# SAK1 (SNF1-activating kinase 1) in Saccharomyces cerevisiae

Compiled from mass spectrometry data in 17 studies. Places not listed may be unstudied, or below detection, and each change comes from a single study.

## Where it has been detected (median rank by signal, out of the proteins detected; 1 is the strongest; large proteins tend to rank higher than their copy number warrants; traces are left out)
- cultured cells; #2100 of 3700 (11 studies, middle half 1900 to 2400)

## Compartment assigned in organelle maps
- cytosol; yeast cells

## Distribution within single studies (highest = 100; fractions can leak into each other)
- fractions of cultured cells: 100 kDa filter retentate 100, 50 kDa filter retentate 36, 30 kDa filter retentate 1

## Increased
- 8 mM DTT (2 h) vs untreated, in whole-cell homogenate of Saccharomyces cerevisiae (strain SSY122) cells grown in SCD medium: quantified only in DTT (n=3)

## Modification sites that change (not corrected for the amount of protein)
- S100 phosphorylation (P38990): nitrogen starvation vs exponential growth, wild type, in Saccharomyces cerevisiae wild-type cells grown in synthetic dextrose complete medium: 6.7× lower (n=6)
- S1005 phosphorylation (P38990): nitrogen starvation vs exponential growth, wild type, in Saccharomyces cerevisiae wild-type cells grown in synthetic dextrose complete medium: 2.1× lower (n=6)
- S1056 phosphorylation (P38990): nitrogen starvation vs exponential growth, wild type, in Saccharomyces cerevisiae wild-type cells grown in synthetic dextrose complete medium: 2× lower (n=6)
- S1065 phosphorylation (P38990): nitrogen starvation vs exponential growth, wild type, in Saccharomyces cerevisiae wild-type cells grown in synthetic dextrose complete medium: 3.2× lower (n=6)
- S1126 phosphorylation (P38990): 8 days of starvation vs exponential growth, both untreated, in Saccharomyces cerevisiae cells grown in SD medium: 2.4× higher (n=3)
- S1126 phosphorylation (P38990): heat shock vs exponential growth, both untreated, in Saccharomyces cerevisiae cells grown in SD medium: 4× lower (n=3)
- S30 phosphorylation (P38990): nitrogen starvation vs exponential growth, wild type, in Saccharomyces cerevisiae wild-type cells grown in synthetic dextrose complete medium: 3.4× lower (n=6)
- S31 phosphorylation (P38990): nitrogen starvation vs exponential growth, wild type, in Saccharomyces cerevisiae wild-type cells grown in synthetic dextrose complete medium: 2.1× higher (n=6)
- S33 phosphorylation (P38990): nitrogen starvation vs exponential growth, wild type, in Saccharomyces cerevisiae wild-type cells grown in synthetic dextrose complete medium: 2.6× lower (n=6)
- S36 phosphorylation (P38990): nitrogen starvation vs exponential growth, wild type, in Saccharomyces cerevisiae wild-type cells grown in synthetic dextrose complete medium: 3.1× higher (n=6)
- S40 phosphorylation (P38990): nitrogen starvation vs exponential growth, wild type, in Saccharomyces cerevisiae wild-type cells grown in synthetic dextrose complete medium: 1.9× lower (n=6)
- S41 phosphorylation (P38990): nitrogen starvation vs exponential growth, wild type, in Saccharomyces cerevisiae wild-type cells grown in synthetic dextrose complete medium: 2.4× lower (n=6)
- S633 phosphorylation (P38990): nitrogen starvation vs exponential growth, wild type, in Saccharomyces cerevisiae wild-type cells grown in synthetic dextrose complete medium: 4× higher (n=6)
- S652 phosphorylation (P38990): rapamycin for 1 h vs untreated, in npr1 deletion cells, in Saccharomyces cerevisiae cells grown in synthetic dextrose complete medium: 1.8× lower (n=3)
- S652 phosphorylation (P38990): nitrogen starvation vs exponential growth, wild type, in Saccharomyces cerevisiae wild-type cells grown in synthetic dextrose complete medium: 5.7× lower (n=6)
- S659 phosphorylation (P38990): rapamycin for 1 h vs untreated, in npr1 deletion cells, in Saccharomyces cerevisiae cells grown in synthetic dextrose complete medium: 3× lower (n=3)
- S670 phosphorylation (P38990): nitrogen starvation vs exponential growth, wild type, in Saccharomyces cerevisiae wild-type cells grown in synthetic dextrose complete medium: 3.9× lower (n=6)
- S681 phosphorylation (P38990): rapamycin for 1 h vs untreated, in npr1 deletion cells, in Saccharomyces cerevisiae cells grown in synthetic dextrose complete medium: 1.8× lower (n=3)
- S681 phosphorylation (P38990): nitrogen starvation vs exponential growth, wild type, in Saccharomyces cerevisiae wild-type cells grown in synthetic dextrose complete medium: 4× lower (n=6)
- S682 phosphorylation (P38990): rapamycin for 1 h vs untreated, in npr1 deletion cells, in Saccharomyces cerevisiae cells grown in synthetic dextrose complete medium: 2.1× lower (n=3)
- S682 phosphorylation (P38990): nitrogen starvation vs exponential growth, wild type, in Saccharomyces cerevisiae wild-type cells grown in synthetic dextrose complete medium: 9.7× lower (n=6)
- S692 phosphorylation (P38990): 8 days of starvation vs exponential growth, both untreated, in Saccharomyces cerevisiae cells grown in SD medium: quantified only in day 8 untreated (n=3)
- S700 phosphorylation (P38990): nitrogen starvation vs exponential growth, wild type, in Saccharomyces cerevisiae wild-type cells grown in synthetic dextrose complete medium: 5.4× lower (n=6)
- S721 phosphorylation (P38990): nitrogen starvation vs exponential growth, wild type, in Saccharomyces cerevisiae wild-type cells grown in synthetic dextrose complete medium: 2.7× lower (n=6)
- S732 phosphorylation (P38990): rapamycin for 1 h vs untreated, in npr1 deletion cells, in Saccharomyces cerevisiae cells grown in synthetic dextrose complete medium: 1.9× lower (n=3)
- S732 phosphorylation (P38990): nitrogen starvation vs exponential growth, wild type, in Saccharomyces cerevisiae wild-type cells grown in synthetic dextrose complete medium: 7.1× lower (n=6)
- S734 phosphorylation (P38990): nitrogen starvation vs exponential growth, wild type, in Saccharomyces cerevisiae wild-type cells grown in synthetic dextrose complete medium: 7.3× lower (n=6)
- S737 phosphorylation (P38990): rapamycin for 1 h vs untreated, in npr1 deletion cells, in Saccharomyces cerevisiae cells grown in synthetic dextrose complete medium: 2.8× lower (n=3)
- S737 phosphorylation (P38990): nitrogen starvation vs exponential growth, wild type, in Saccharomyces cerevisiae wild-type cells grown in synthetic dextrose complete medium: 4.3× lower (n=6)
- S754 phosphorylation (P38990): 8 days of starvation vs exponential growth, both untreated, in Saccharomyces cerevisiae cells grown in SD medium: 3.3× lower (n=3)
- S754 phosphorylation (P38990): nitrogen starvation vs exponential growth, wild type, in Saccharomyces cerevisiae wild-type cells grown in synthetic dextrose complete medium: 2.1× lower (n=6)
- S813 phosphorylation (P38990): starvation vs exponential growth, in Saccharomyces cerevisiae BY4741 cells: 80× higher (n=2)
- S964 phosphorylation (P38990): rapamycin for 1 h vs untreated, in npr1 deletion cells, in Saccharomyces cerevisiae cells grown in synthetic dextrose complete medium: 1.6× lower (n=3)
- S964 phosphorylation (P38990): starvation vs exponential growth, in Saccharomyces cerevisiae BY4741 cells: 7.1× lower (n=2)
- S966 phosphorylation (P38990): nocodazole mitotic arrest (90 min) vs early S-phase (30 min) after release from G1, in W303 Saccharomyces cerevisiae cells synchronized in G1 with alpha factor and released: 1.3× higher (n=3)
- S966 phosphorylation (P38990): starvation vs exponential growth, in Saccharomyces cerevisiae BY4741 cells: 11× lower (n=2)
- T1128 phosphorylation (P38990): rapamycin for 1 h vs untreated, in npr1 deletion cells, in Saccharomyces cerevisiae cells grown in synthetic dextrose complete medium: 1.6× lower (n=3)
- T1128 phosphorylation (P38990): nitrogen starvation vs exponential growth, wild type, in Saccharomyces cerevisiae wild-type cells grown in synthetic dextrose complete medium: 2.1× lower (n=6)
- T43 phosphorylation (P38990): nitrogen starvation vs exponential growth, wild type, in Saccharomyces cerevisiae wild-type cells grown in synthetic dextrose complete medium: 3× lower (n=6)
- T94 phosphorylation (P38990): nitrogen starvation vs exponential growth, wild type, in Saccharomyces cerevisiae wild-type cells grown in synthetic dextrose complete medium: 1.6× lower (n=6)
- T96 phosphorylation (P38990): rapamycin for 1 h vs untreated, in npr1 deletion cells, in Saccharomyces cerevisiae cells grown in synthetic dextrose complete medium: 2.1× lower (n=3)
- T96 phosphorylation (P38990): nitrogen starvation vs exponential growth, wild type, in Saccharomyces cerevisiae wild-type cells grown in synthetic dextrose complete medium: 1.8× lower (n=6)